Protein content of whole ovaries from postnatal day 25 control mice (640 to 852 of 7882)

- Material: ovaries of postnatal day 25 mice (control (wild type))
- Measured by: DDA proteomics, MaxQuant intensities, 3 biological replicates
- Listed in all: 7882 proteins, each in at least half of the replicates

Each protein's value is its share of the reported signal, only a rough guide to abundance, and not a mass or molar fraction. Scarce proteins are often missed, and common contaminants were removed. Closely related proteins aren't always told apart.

- Pqbp1 Polyglutamine-binding protein 1  0.03%
- Mbnl2 Muscleblind-like protein 2  0.03%
- Cox6a1 Cytochrome c oxidase subunit 6A1, mitochondrial  0.03%
- Arhgap25 Rho GTPase-activating protein 25  0.03%
- Ssr4 Translocon-associated protein subunit delta  0.03%
- Ndufs3 NADH dehydrogenase [ubiquinone] iron-sulfur protein 3, mitochondrial  0.03%
- Fabp3 Fatty acid-binding protein, heart  0.03%
- Ilf2 Interleukin enhancer-binding factor 2  0.03%
- Map2k1 Dual specificity mitogen-activated protein kinase kinase 1  0.03%
- Atp5pb ATP synthase peripheral stalk subunit b, mitochondrial  0.03%
- Cbx5 Chromobox protein homolog 5  0.03%
- Agk Acylglycerol kinase, mitochondrial  0.03%
- Gstm5 Glutathione S-transferase Mu 5  0.03%
- Krt19 Keratin, type I cytoskeletal 19  0.03%
- Impa1 Inositol monophosphatase 1  0.03%
- Ube2m NEDD8-conjugating enzyme Ubc12  0.03%
- Thop1 Thimet oligopeptidase  0.03%
- Prep Prolyl endopeptidase  0.03%
- Eif4h Eukaryotic translation initiation factor 4H  0.03%
- Abcf1 ATP-binding cassette sub-family F member 1  0.03%
- Itgb1 Integrin beta-1  0.029%
- Txnrd1 Thioredoxin reductase 1, cytoplasmic  0.029%
- Cand1 Cullin-associated NEDD8-dissociated protein 1  0.029%
- Rab11b Ras-related protein Rab-11B  0.029%
- Septin2 Septin-2  0.029%
- Ogdh 2-oxoglutarate dehydrogenase complex component E1  0.029%
- Eif1 Eukaryotic translation initiation factor 1  0.029%
- Ufd1 Ubiquitin recognition factor in ER-associated degradation protein 1  0.029%
- Psmd8 26S proteasome non-ATPase regulatory subunit 8  0.029%
- Cap1 Adenylyl cyclase-associated protein 1  0.029%
- Sub1 Activated RNA polymerase II transcriptional coactivator p15  0.029%
- Tst Thiosulfate sulfurtransferase  0.029%
- Psmc3 26S proteasome regulatory subunit 6A  0.029%
- Znf207 BUB3-interacting and GLEBS motif-containing protein ZNF207  0.029%
- Apoh Beta-2-glycoprotein 1  0.029%
- Nomo1 BOS complex subunit NOMO1  0.029%
- C3 Complement C3  0.029%
- Mesd LRP chaperone MESD  0.029%
- Psmd11 26S proteasome non-ATPase regulatory subunit 11  0.029%
- Apex1 DNA repair nuclease/redox regulator APEX1  0.029%
- Fasn Fatty acid synthase  0.029%
- Macroh2a2 Core histone macro-H2A.2  0.029%
- Gsr Glutathione reductase, mitochondrial  0.029%
- Ndufv2 NADH dehydrogenase [ubiquinone] flavoprotein 2, mitochondrial  0.029%
- Rab18 Ras-related protein Rab-18  0.029%
- Nedd8 Ubiquitin-like protein NEDD8  0.029%
- Mapk1 Mitogen-activated protein kinase 1  0.029%
- Ube2i SUMO-conjugating enzyme UBC9  0.029%
- Ndufs1 NADH-ubiquinone oxidoreductase 75 kDa subunit, mitochondrial  0.029%
- Tpm4 Tropomyosin alpha-4 chain  0.029%
- Isoc1 Isochorismatase domain-containing protein 1  0.029%
- Hook2 Protein Hook homolog 2  0.029%
- Api5 Apoptosis inhibitor 5  0.029%
- Impdh2 Inosine-5'-monophosphate dehydrogenase 2  0.029%
- Surf4 Surfeit locus protein 4  0.029%
- Tenm4 Teneurin-4  0.029%
- Psmb3 Proteasome subunit beta type-3  0.029%
- Gnai2 Guanine nucleotide-binding protein G(i) subunit alpha-2  0.028%
- Oat Ornithine aminotransferase, mitochondrial  0.028%
- Sri Sorcin  0.028%
- Tpm3 Tropomyosin alpha-3 chain  0.028%
- Psip1 PC4 and SFRS1-interacting protein  0.028%
- Drg2 Developmentally-regulated GTP-binding protein 2  0.028%
- Rpl15 Large ribosomal subunit protein eL15  0.028%
- Ndrg2 Protein NDRG2  0.028%
- Ckap4 Cytoskeleton-associated protein 4  0.028%
- Glod4 Glyoxalase domain-containing protein 4  0.028%
- Lsm2 U6 snRNA-associated Sm-like protein LSm2  0.028%
- Sars1 Serine--tRNA ligase, cytoplasmic  0.028%
- Cdc37 Hsp90 co-chaperone Cdc37  0.028%
- Ide Insulin-degrading enzyme  0.028%
- Kat8 Histone acetyltransferase KAT8  0.028%
- Rps17 Small ribosomal subunit protein eS17  0.028%
- Uqcr10 Cytochrome b-c1 complex subunit 9  0.028%
- Hm13 Signal peptide peptidase  0.028%
- Psmc6 26S proteasome regulatory subunit 10B  0.028%
- Mat2a S-adenosylmethionine synthase isoform type-2  0.028%
- Nudt21 Cleavage and polyadenylation specificity factor subunit 5  0.028%
- Epb41l2 Band 4.1-like protein 2  0.028%
- Hcfc1 Host cell factor 1  0.027%
- Nucks1 Nuclear ubiquitous casein and cyclin-dependent kinase substrate 1  0.027%
- Map1b Microtubule-associated protein 1B  0.027%
- Rbm39 RNA-binding protein 39  0.027%
- Rab14 Ras-related protein Rab-14  0.027%
- Syne2 Nesprin-2  0.027%
- Chchd2 Coiled-coil-helix-coiled-coil-helix domain-containing protein 2  0.027%
- Manf Mesencephalic astrocyte-derived neurotrophic factor  0.027%
- G6pdx Glucose-6-phosphate 1-dehydrogenase X  0.027%
- Mfap2 Microfibrillar-associated protein 2  0.027%
- Idh3a Isocitrate dehydrogenase [NAD] subunit alpha, mitochondrial  0.027%
- Mthfd1 C-1-tetrahydrofolate synthase, cytoplasmic  0.027%
- Prpf8 Pre-mRNA-processing-splicing factor 8  0.027%
- Lsm8 U6 snRNA-associated Sm-like protein LSm8  0.027%
- Acaa1a 3-ketoacyl-CoA thiolase A, peroxisomal  0.027%
- Myh10 Myosin-10  0.027%
- Rpl26 Large ribosomal subunit protein uL24  0.027%
- H1-1 Histone H1.1  0.027%
- Gatd3 Glutamine amidotransferase-like class 1 domain-containing protein 3, mitochondrial  0.027%
- Ndufa13 NADH dehydrogenase [ubiquinone] 1 alpha subcomplex subunit 13  0.027%
- Gnb1 Guanine nucleotide-binding protein G(I)/G(S)/G(T) subunit beta-1  0.027%
- Shfl Shiftless antiviral inhibitor of ribosomal frameshifting protein homolog  0.027%
- Mgst1 Microsomal glutathione S-transferase 1  0.027%
- Tubb2b Tubulin beta-2B chain  0.027%
- Psmb5 Proteasome subunit beta type-5  0.027%
- Cdv3 Protein CDV3  0.027%
- Sarnp SAP domain-containing ribonucleoprotein  0.027%
- Meis1 Homeobox protein Meis1  0.027%
- Ifitm3 Interferon-induced transmembrane protein 3  0.027%
- Csnk2b Casein kinase II subunit beta  0.026%
- Cpsf6 Cleavage and polyadenylation specificity factor subunit 6  0.026%
- Rpl8 Large ribosomal subunit protein uL2  0.026%
- Txndc12 Thioredoxin domain-containing protein 12  0.026%
- Eif2s3x Eukaryotic translation initiation factor 2 subunit 3, X-linked  0.026%
- Psma2 Proteasome subunit alpha type-2  0.026%
- Rac1 Ras-related C3 botulinum toxin substrate 1  0.026%
- Ppp2r1b Serine/threonine-protein phosphatase 2A 65 kDa regulatory subunit A beta isoform  0.026%
- Akr7a2 Aflatoxin B1 aldehyde reductase member 2  0.026%
- Pgrmc1 Membrane-associated progesterone receptor component 1  0.026%
- Celf1 CUGBP Elav-like family member 1  0.026%
- Mcm6 DNA replication licensing factor MCM6  0.026%
- Dchs1 Protocadherin-16  0.026%
- Crip1 Cysteine-rich protein 1  0.026%
- Nlrp14 NACHT, LRR and PYD domains-containing protein 14  0.026%
- Sae1 SUMO-activating enzyme subunit 1  0.026%
- Psmb7 Proteasome subunit beta type-7  0.026%
- Eif4a3 Eukaryotic initiation factor 4A-III  0.026%
- Fkbp10 Peptidyl-prolyl cis-trans isomerase FKBP10  0.026%
- Got1 Aspartate aminotransferase, cytoplasmic  0.026%
- Polr2b DNA-directed RNA polymerase II subunit RPB2  0.026%
- Slc3a2 Amino acid transporter heavy chain SLC3A2  0.026%
- Rbm8a RNA-binding protein 8A  0.026%
- Acot1 Acyl-coenzyme A thioesterase 1  0.026%
- Caprin1 Caprin-1  0.026%
- Wdr1 WD repeat-containing protein 1  0.026%
- Kars1 Lysine--tRNA ligase  0.026%
- Eif6 Eukaryotic translation initiation factor 6  0.026%
- Snrnp40 U5 small nuclear ribonucleoprotein 40 kDa protein  0.026%
- Ech1 Delta(3,5)-Delta(2,4)-dienoyl-CoA isomerase, mitochondrial  0.026%
- Purb Transcriptional regulator protein Pur-beta  0.026%
- Nup160 Nuclear pore complex protein Nup160  0.026%
- Gls Glutaminase kidney isoform, mitochondrial  0.026%
- Jpt2 Jupiter microtubule associated homolog 2  0.025%
- Sod2 Superoxide dismutase [Mn], mitochondrial  0.025%
- Cat Catalase  0.025%
- Gpx7 Glutathione peroxidase 7  0.025%
- Nap1l4 Nucleosome assembly protein 1-like 4  0.025%
- Oxct1 Succinyl-CoA:3-ketoacid coenzyme A transferase 1, mitochondrial  0.025%
- Eif1ax Eukaryotic translation initiation factor 1A, X-chromosomal  0.025%
- Pdcd6ip Programmed cell death 6-interacting protein  0.025%
- Ppid Peptidyl-prolyl cis-trans isomerase D  0.025%
- Dnajc8 DnaJ homolog subfamily C member 8  0.025%
- Septin11 Septin-11  0.025%
- Eif2d Eukaryotic translation initiation factor 2D  0.025%
- Snrpa1 U2 small nuclear ribonucleoprotein A'  0.025%
- Ppp1cb Serine/threonine-protein phosphatase PP1-beta catalytic subunit  0.025%
- Macroh2a1 Core histone macro-H2A.1  0.025%
- Dpysl5 Dihydropyrimidinase-related protein 5  0.025%
- Rps6 Small ribosomal subunit protein eS6  0.025%
- Nucb1 Nucleobindin-1  0.025%
- Psmd4 26S proteasome non-ATPase regulatory subunit 4  0.025%
- Rps27l Small ribosomal subunit protein eS27-like  0.025%
- Uqcrc2 Cytochrome b-c1 complex subunit 2, mitochondrial  0.025%
- Mtdh Protein LYRIC  0.025%
- Srsf10 Serine/arginine-rich splicing factor 10  0.025%
- Ap2a2 AP-2 complex subunit alpha-2  0.025%
- Rcn1 Reticulocalbin-1  0.025%
- Gpx1 Glutathione peroxidase 1  0.025%
- Psme2 Proteasome activator complex subunit 2  0.025%
- Phf5a PHD finger-like domain-containing protein 5A  0.025%
- Lcp1 Plastin-2  0.025%
- Apoa2 Apolipoprotein A-II  0.024%
- Stt3a Dolichyl-diphosphooligosaccharide--protein glycosyltransferase subunit STT3A  0.024%
- Pgd 6-phosphogluconate dehydrogenase, decarboxylating  0.024%
- Col1a2 Collagen alpha-2(I) chain  0.024%
- Fbn2 Fibrillin-2  0.024%
- Tbc1d17 TBC1 domain family member 17  0.024%
- Serpina3k Serine protease inhibitor A3K  0.024%
- Txndc17 Thioredoxin domain-containing protein 17  0.024%
- Acadm Medium-chain specific acyl-CoA dehydrogenase, mitochondrial  0.024%
- Rpl18a Large ribosomal subunit protein eL20  0.024%
- Pfdn6 Prefoldin subunit 6  0.024%
- Ptbp3 Polypyrimidine tract-binding protein 3  0.024%
- Diablo Diablo IAP-binding mitochondrial protein  0.024%
- Capzb F-actin-capping protein subunit beta  0.024%
- Rcn3 Reticulocalbin-3  0.024%
- U2surp U2 snRNP-associated SURP motif-containing protein  0.024%
- Rpa1 Replication protein A 70 kDa DNA-binding subunit  0.024%
- Lsm4 U6 snRNA-associated Sm-like protein LSm4  0.024%
- Bcat1 Branched-chain-amino-acid aminotransferase, cytosolic  0.024%
- Lsm7 U6 snRNA-associated Sm-like protein LSm7  0.024%
- Serpinb1a Leukocyte elastase inhibitor A  0.024%
- Capza1 F-actin-capping protein subunit alpha-1  0.024%
- Prkar2b cAMP-dependent protein kinase type II-beta regulatory subunit  0.024%
- Rbm14 RNA-binding protein 14  0.024%
- Snw1 SNW domain-containing protein 1  0.024%
- Ptges Prostaglandin E synthase  0.024%
- Lamc1 Laminin subunit gamma-1  0.024%
- Eea1 Early endosome antigen 1  0.024%
- Ubqln1 Ubiquilin-1  0.024%
- Copa Coatomer subunit alpha  0.024%
- Eif3j1 Eukaryotic translation initiation factor 3 subunit J-A  0.024%
- Kank2 KN motif and ankyrin repeat domain-containing protein 2  0.024%
- Septin9 Septin-9  0.024%
- Igkc Immunoglobulin kappa constant  0.024%
- Psmd2 26S proteasome non-ATPase regulatory subunit 2  0.024%
- Vta1 Vacuolar protein sorting-associated protein VTA1 homolog  0.024%
- Gstt1 Glutathione S-transferase theta-1  0.024%
- Snx1 Sorting nexin-1  0.024%
- Nipsnap2 Protein NipSnap homolog 2  0.024%
- Phpt1 14 kDa phosphohistidine phosphatase  0.024%
- Psmd7 26S proteasome non-ATPase regulatory subunit 7  0.023%
- Psmd13 26S proteasome non-ATPase regulatory subunit 13  0.023%
- Fhl1 Four and a half LIM domains protein 1  0.023%